PE P-38:3

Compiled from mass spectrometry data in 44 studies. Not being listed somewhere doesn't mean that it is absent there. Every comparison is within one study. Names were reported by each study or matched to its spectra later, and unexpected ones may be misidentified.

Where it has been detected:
blood plasma (Homo sapiens); 9 studies
blood serum (Homo sapiens); 5 studies
retina (Mus musculus); 3 studies
sciatic nerve (Mus musculus); 3 studies
subcutaneous adipose tissue (Homo sapiens); 2 studies
Huh-7 Lok cells (Homo sapiens); 2 studies
kidney (Mus musculus); 2 studies
blood plasma (Mus musculus); 2 studies
liver (Mus musculus); 2 studies
eggs (Aedes albopictus); 1 study
MDA-MB-468 cells (Homo sapiens); 1 study
visceral adipose tissue (Homo sapiens); 1 study
SKOV3IP1 cells (Homo sapiens); 1 study
Huh7 cells (Homo sapiens); 1 study
vitreous humor (Homo sapiens); 1 study
GSC 8-11 cells (Homo sapiens); 1 study
pancreatic cyst fluid (Homo sapiens); 1 study
skeletal muscle (Homo sapiens); 1 study
muscle (Homo sapiens); 1 study
22Rv1 cells (Homo sapiens); 1 study
umbilical cord blood plasma (Homo sapiens); 1 study
cord blood plasma (Homo sapiens); 1 study
frontal cortex (Homo sapiens); 1 study
dorsal root ganglion (Mus musculus); 1 study
macrophages (Mus musculus); 1 study
skeletal muscle (Mus musculus); 1 study
blood serum (Mus musculus); 1 study
entorhinal cortex (Mus musculus); 1 study
primary visual cortex (Mus musculus); 1 study
cortical neurons (Mus musculus); 1 study
cerebral cortex (Mus musculus); 1 study
feces (Mus musculus); 1 study
blood plasma (Rattus norvegicus); 1 study
supraspinatus muscle (Rattus norvegicus); 1 study
distal colon (Rattus norvegicus); 1 study
colon (Rattus norvegicus); 1 study
intestinal neoplasm (Rattus norvegicus); 1 study
cultured cells (Trypanosoma brucei brucei); 1 study

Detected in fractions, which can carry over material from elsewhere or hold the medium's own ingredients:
frontal cortex, extracellular vesicles (Homo sapiens); 1 study
gastrocnemius muscle, mitochondria (Rattus norvegicus); 1 study

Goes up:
high-fat diet vs control diet, at 16 weeks — blood plasma of male C57BL/6 mice — 1.8× (n=10)
high-fat diet vs chow diet, both with plain water — serum of adult male C57BL/6 mice — 3.4× (n=11)
10 days after rotator cuff tear vs before tear — left supraspinatus muscle of rats — 2.6× (n=5)
30 days after rotator cuff tear vs before tear — left supraspinatus muscle of rats — 1.7× (n=5)
60 days after rotator cuff tear vs before tear — left supraspinatus muscle of rats — 2.6× (n=5)

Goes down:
diet reversal to 10% fat vs continued high-fat diet, at 24 weeks — blood plasma of male C57BL/6 mice — 1.6× (n=8)
diet reversal to 10% fat vs continued high-fat diet, both with streptozotocin, at 24 weeks — blood plasma of male C57BL/6 mice — 1.7× (n=9)
deoxycholic acid in drinking water vs plain water, both on high-fat diet — serum of adult male C57BL/6 mice — 1.6× (n=11)
fish oil vs control — colon of rats — 1.7× (n=3)
fish oil vs no fish oil, with tumor — distal colon of rats — 1.8× (n=3)

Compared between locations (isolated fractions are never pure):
cord blood vs first trimester maternal plasma — Homo sapiens — 1.8× lower (n=44)